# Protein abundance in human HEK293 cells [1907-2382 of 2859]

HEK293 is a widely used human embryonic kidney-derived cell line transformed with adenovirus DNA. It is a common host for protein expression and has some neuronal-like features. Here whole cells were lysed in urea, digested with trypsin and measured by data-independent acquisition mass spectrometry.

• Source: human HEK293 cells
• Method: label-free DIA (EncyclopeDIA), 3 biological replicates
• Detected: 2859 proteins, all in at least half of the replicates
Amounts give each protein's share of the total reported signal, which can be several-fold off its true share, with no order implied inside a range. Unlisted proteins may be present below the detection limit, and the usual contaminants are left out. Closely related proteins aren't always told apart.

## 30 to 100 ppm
ABHD11 [Q8NFV4]; ADAM10 [O14672]; ARHGAP1 [Q07960]; ATL2 [Q8NHH9]; C11orf54 [Q9H0W9]; CHAMP1 [Q96JM3]; CHMP2B [Q9UQN3]; CLPP [Q16740]; COPS2 [P61201]; CPSF2 [Q9P2I0]; CRYZ [Q08257]; DDX24 [Q9GZR7]; DERA [Q9Y315]; DHRS7B [Q6IAN0]; DHX29 [Q7Z478]; DUSP3 [P51452]; EFL1 [Q7Z2Z2].
ERAP1 [Q9NZ08]; ERO1B [Q86YB8]; GID8 [Q9NWU2]; GNPNAT1 [Q96EK6]; HEATR6 [Q6AI08]; IPO8 [O15397]; LAS1L [Q9Y4W2]; LRWD1 [Q9UFC0]; MAGED2 [Q9UNF1]; MRPL47 [Q9HD33]; NAPG [Q99747]; NCDN [Q9UBB6]; NCOA5 [Q9HCD5]; NDUFS5 [O43920]; NIBAN1 [Q9BZQ8]; NME3 [Q13232]; NOC2L [Q9Y3T9].
NRBP1 [Q9UHY1]; PDXDC2P [Q6P474]; PRPF31 [Q8WWY3]; PURA [Q00577]; QNG1 [Q5T6V5]; RDH13 [Q8NBN7]; RFC1 [P35251]; RPP30 [P78346]; RUFY1 [Q96T51]; SENP3 [Q9H4L4]; SEPTIN8 [Q92599]; SH3GLB1 [Q9Y371]; SNX1 [Q13596]; SPRYD4 [Q8WW59]; SUGP2 [Q8IX01]; SUGT1 [Q9Y2Z0]; TMED7 [Q9Y3B3].
TMEM214 [Q6NUQ4]; UBE4A [Q14139]; UHRF2 [Q96PU4]; UQCRB [P14927]; UTRN [P46939]; XPO7 [Q9UIA9].

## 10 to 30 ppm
AACS [Q86V21]; AAR2 [Q9Y312]; ABRACL [Q9P1F3]; ACAA1 [P09110]; ACACA [Q13085]; ACOT9 [Q9Y305]; ACSF2 [Q96CM8]; ADPGK [Q9BRR6]; AGL [P35573]; AK3 [Q9UIJ7].
AK6 [Q9Y3D8]; ALCAM [Q13740]; ALDH6A1 [Q02252]; ANAPC7 [Q9UJX3]; ANKLE2 [Q86XL3]; ANKRD17 [O75179]; ANKZF1 [Q9H8Y5]; AP1S2 [P56377]; AP2M1 [Q96CW1]; APP [P05067].
APPL1 [Q9UKG1]; AQR [O60306]; ARFGAP1 [Q8N6T3]; ARFGAP2 [Q8N6H7]; ARFIP1 [P53367]; ARMC6 [Q6NXE6]; ASF1B [Q9NVP2]; ASMTL [O95671]; ASPH [Q12797]; ASPSCR1 [Q9BZE9].
ASS1 [P00966]; ATAD2 [Q6PL18]; ATG3 [Q9NT62]; ATL3 [Q6DD88]; ATP2C1 [P98194]; BABAM2 [Q9NXR7]; BAZ1A [Q9NRL2]; BCAT2 [O15382]; BID [P55957]; BMS1 [Q14692].
BPTF [Q12830]; CAPG [P40121]; CCDC137 [Q6PK04]; CCDC22 [O60826]; CCDC43 [Q96MW1]; CCDC86 [Q9H6F5]; CD109 [Q6YHK3]; CD276 [Q5ZPR3]; CD44 [P16070]; CD55 [P08174].
CDC40 [O60508]; CDH1 [P12830]; CDK11B [P21127]; CDK2 [P24941]; CDK9 [P50750]; CDKN2AIP [Q9NXV6]; CEBPZ [Q03701]; CHMP3 [Q9Y3E7]; CHP1 [Q99653]; CIAO1 [O76071].
CKAP2 [Q8WWK9]; CLASP2 [O75122]; CLPTM1L [Q96KA5]; CLU [P10909]; CMBL [Q96DG6]; CMSS1 [Q9BQ75]; CNN2 [Q99439]; CNOT2 [Q9NZN8]; CNPY3 [Q9BT09]; COA7 [Q96BR5].
COMMD3 [Q9UBI1]; COPS5 [Q92905]; COPS6 [Q7L5N1]; COPS7A [Q9UBW8]; CORO1A [P31146]; COTL1 [Q14019]; CRABP2 [P29373]; CRK [P46108]; CRNKL1 [Q9BZJ0]; CRTAP [O75718].
CSNK1A1 [P48729]; CTPS2 [Q9NRF8]; CTSA [P10619]; CTSL [P07711]; CUL2 [Q13617]; CYB5B [O43169]; CYB5R1 [Q9UHQ9]; CYP1B1 [Q16678]; CZIB [Q9NWV4]; DCK [P27707].
DDAH2 [O95865]; DDX49 [Q9Y6V7]; DDX52 [Q9Y2R4]; DERL1 [Q9BUN8]; DHCR24 [Q15392]; DHPS [P49366]; DHRS7 [Q9Y394]; DHX36 [Q9H2U1]; DHX57 [Q6P158]; DIP2B [Q9P265].
DNAJC3 [Q13217]; DPYSL5 [Q9BPU6]; DST [Q03001]; EARS2 [Q5JPH6]; ECHDC1 [Q9NTX5]; EFHD2 [Q96C19]; EGLN1 [Q9GZT9]; EIF1 [P41567]; EIF1B [O60739]; EIF2D [P41214].
EMC4 [Q5J8M3]; EML2 [O95834]; EPB41 [P11171]; EPHA2 [P29317]; EPHA7 [Q15375]; ERLIN2 [O94905]; FAH [P16930]; FAHD1 [Q6P587]; FAM91A1 [Q658Y4]; FDX1 [P10109].
FIP1L1 [Q6UN15]; FKBP15 [Q5T1M5]; FLAD1 [Q8NFF5]; FLYWCH2 [Q96CP2]; GAN [Q9H2C0]; GBF1 [Q92538]; GCFC2 [P16383]; GEMIN4 [P57678]; GEMIN6 [Q8WXD5]; GMDS [O60547].
GMPPB [Q9Y5P6]; GNA11 [P29992]; GOLGA2 [Q08379]; GOLIM4 [O00461]; GPATCH4 [Q5T3I0]; GPHN [Q9NQX3]; GPKOW [Q92917]; GSK3A [P49840]; GSS [P48637]; GTF2F1 [P35269].
GTF3C1 [Q12789]; GYS1 [P13807]; HCCS [P53701]; HDHD2 [Q9H0R4]; HEATR3 [Q7Z4Q2]; HK2 [P52789]; HM13 [Q8TCT9]; HMGCL [P35914]; HMGN4 [O00479]; HNRNPLL [Q8WVV9].
HTATIP2 [Q9BUP3]; HTRA2 [O43464]; IFI16 [Q16666]; IGBP1 [P78318]; IRF2BP2 [Q7Z5L9]; IRGQ [Q8WZA9]; ISOC2 [Q96AB3]; ISY1 [Q9ULR0]; ITGA6 [P23229]; ITPR3 [Q14573].
KIF11 [P52732]; KIF23 [Q02241]; KIF2C [Q99661]; KIFC1 [Q9BW19]; KLC4 [Q9NSK0]; KPNA1 [P52294]; KPNA3 [O00505]; KRI1 [Q8N9T8]; KYNU [Q16719]; LAGE3 [Q14657].
LANCL2 [Q9NS86]; LARP4 [Q71RC2]; LARP7 [Q4G0J3]; LEMD2 [Q8NC56]; LGALS1 [P09382]; LIN28B [Q6ZN17]; LMO7 [Q8WWI1]; LNPK [Q9C0E8]; LPP [Q93052]; LRBA [P50851].
LSM6 [P62312]; LXN [Q9BS40]; M6PR [P20645]; MAK16 [Q9BXY0]; MAOA [P21397]; MAP2K4 [P45985]; MAPK3 [P27361]; MCTS1 [Q9ULC4]; MDN1 [Q9NU22]; MFN1 [Q8IWA4].
MIA3 [Q5JRA6]; MIX23 [Q4VC31]; MLF2 [Q15773]; MPI [P34949]; MRGBP [Q9NV56]; MRPL24 [Q96A35]; MRPL28 [Q13084]; MRPL46 [Q9H2W6]; MRPS14 [O60783]; MRPS2 [Q9Y399].
MRPS21 [P82921]; MRRF [Q96E11]; MSI2 [Q96DH6]; MTA1 [Q13330]; MUC5B [Q9HC84]; MVB12A [Q96EY5]; MVP [Q14764]; MYO1D [O94832]; MYO1E [Q12965]; NAA10 [P41227].
NAA16 [Q6N069]; NAA25 [Q14CX7]; NADK2 [Q4G0N4]; NAPRT [Q6XQN6]; NDUFAF3 [Q9BU61]; NDUFB9 [Q9Y6M9]; NDUFS6 [O75380]; NEFL [P07196]; NELFA [Q9H3P2]; NELFB [Q8WX92].
NFS1 [Q9Y697]; NOC3L [Q8WTT2]; NOL10 [Q9BSC4]; NOL7 [Q9UMY1]; NOP10 [Q9NPE3]; NOP14 [P78316]; NOP16 [Q9Y3C1]; NR2F1 [P10589]; NUCB2 [P80303]; NUDCD3 [Q8IVD9].
NUP160 [Q12769]; NUP37 [Q8NFH4]; NUP50 [Q9UKX7]; NVL [O15381]; NXF1 [Q9UBU9]; OCIAD1 [Q9NX40]; OPTN [Q96CV9]; OSGEP [Q9NPF4]; OTUD6B [Q8N6M0]; PACSIN2 [Q9UNF0].
PAK1 [Q13153]; PAK3 [O75914]; PAK4 [O96013]; PANK4 [Q9NVE7]; PARVA [Q9NVD7]; PCM1 [Q15154]; PCYT1A [P49585]; PDIA5 [Q14554]; PDK3 [Q15120]; PDS5B [Q9NTI5].
PIH1D1 [Q9NWS0]; PIP4K2A [P48426]; PIP4K2C [Q8TBX8]; PKN1 [Q16512]; PML [P29590]; PMVK [Q15126]; PNPLA6 [Q8IY17]; PNPO [Q9NVS9]; PODXL [O00592]; POFUT1 [Q9H488].
POGLUT2 [Q6UW63]; POLA1 [P09884]; POLD1 [P28340]; POLD2 [P49005]; POLD3 [Q15054]; POLR1B [Q9H9Y6]; POP1 [Q99575]; PPAN [Q9NQ55]; PPIF [P30405]; PPIL1 [Q9Y3C6].
PPIL3 [Q9H2H8]; PPL [O60437]; PPP2R5E [Q16537]; PPP6R1 [Q9UPN7]; PRKAG1 [P54619]; PRKCA [P17252]; PRMT3 [O60678]; PRPF3 [O43395]; PSME3IP1 [Q9GZU8]; PSMG2 [Q969U7].
PTCD3 [Q96EY7]; PTGES2 [Q9H7Z7]; PTGR1 [Q14914]; PUM1 [Q14671]; PURB [Q96QR8]; PUS1 [Q9Y606]; PXN [P49023]; QTRT2 [Q9H974]; RAB11FIP1 [Q6WKZ4]; RAB27B [O00194].
RAB31 [Q13636]; RABGAP1 [Q9Y3P9]; RANBP3 [Q9H6Z4]; RAP2C [Q9Y3L5]; RBM10 [P98175]; RBM12B [Q8IXT5]; RBM19 [Q9Y4C8]; RBM34 [P42696]; RCL1 [Q9Y2P8]; RCOR1 [Q9UKL0].
REEP5 [Q00765]; RELA [Q04206]; RELCH [Q9P260]; RGPD1 [P0DJD0]; RHOG [P84095]; RIC8A [Q9NPQ8]; RIDA [P52758]; RMDN1 [Q96DB5]; RNF20 [Q5VTR2]; RNF40 [O75150].
ROCK2 [O75116]; RPS6KB1 [P23443]; RRP1 [P56182]; RRS1 [Q15050]; RSF1 [Q96T23]; RTF2 [Q9BY42]; S100A13 [Q99584]; SAMM50 [Q9Y512]; SAP30BP [Q9UHR5]; SBDS [Q9Y3A5].
SCPEP1 [Q9HB40]; SCYL2 [Q6P3W7]; SEC11A [P67812]; SEC61B [P60468]; SELENOF [O60613]; SEPTIN10 [Q9P0V9]; SERPINB1 [P30740]; SERPINB5 [P36952]; SFN [P31947]; SLC27A4 [Q6P1M0].
SLC30A7 [Q8NEW0]; SLC35B2 [Q8TB61]; SLC39A7 [Q92504]; SLC44A1 [Q8WWI5]; SLC4A1AP [Q9BWU0]; SLC7A5 [Q01650]; SMARCA2 [P51531]; SMARCC1 [Q92922]; SNRPB2 [P08579]; SNX27 [Q96L92].
SNX5 [Q9Y5X3]; SNX6 [Q9UNH7]; SON [P18583]; SPART [Q8N0X7]; SPATS2L [Q9NUQ6]; SPTLC1 [O15269]; SQOR [Q9Y6N5]; SRGAP2 [O75044]; SRP19 [P09132]; STAM [Q92783].
STK39 [Q9UEW8]; STOM [P27105]; STRN3 [Q13033]; SUN1 [O94901]; SYMPK [Q92797]; SYNJ2BP [P57105]; SYTL2 [Q9HCH5]; TAF15 [Q92804]; TARS2 [Q9BW92]; TCF25 [Q9BQ70].
TEX264 [Q9Y6I9]; THEM6 [Q8WUY1]; THOC1 [Q96FV9]; THOC2 [Q8NI27]; THOC5 [Q13769]; THUMPD1 [Q9NXG2]; TIA1 [P31483]; TIMM9 [Q9Y5J7]; TIPRL [O75663]; TKFC [Q3LXA3].
TM9SF2 [Q99805]; TMCO1 [Q9UM00]; TMED2 [Q15363]; TMSB4X [P62328]; TNKS1BP1 [Q9C0C2]; TOE1 [Q96GM8]; TOLLIP [Q9H0E2]; TOM1 [O60784]; TOM1L2 [Q6ZVM7]; TOMM6 [Q96B49].
TOP2B [Q02880]; TPBG [Q13641]; TPM1 [P09493]; TPP2 [P29144]; TRMT1L [Q7Z2T5]; TSG101 [Q99816]; TSNAX [Q99598]; TTC1 [Q99614]; TTYH3 [Q9C0H2]; TUBG1 [P23258].
TYSND1 [Q2T9J0]; UBA6 [A0AVT1]; UBAP2 [Q5T6F2]; UBE2S [Q16763]; UBE2Z [Q9H832]; UTP14A [Q9BVJ6]; UTP15 [Q8TED0]; UTP4 [Q969X6]; UTP6 [Q9NYH9]; VAMP2 [P63027].
VASP [P50552]; VPS13C [Q709C8]; VPS50 [Q96JG6]; WAPL [Q7Z5K2]; WASF2 [Q9Y6W5]; WASHC2A [Q641Q2]; WDR11 [Q9BZH6]; WDR26 [Q9H7D7]; WDR36 [Q8NI36]; WDR44 [Q5JSH3].
WDR62 [O43379]; WDR75 [Q8IWA0]; WFS1 [O76024]; WTAP [Q15007]; YTHDC1 [Q96MU7]; YTHDF2 [Q9Y5A9]; ZC3H11A [O75152]; ZC3H18 [Q86VM9]; ZNF598 [Q86UK7].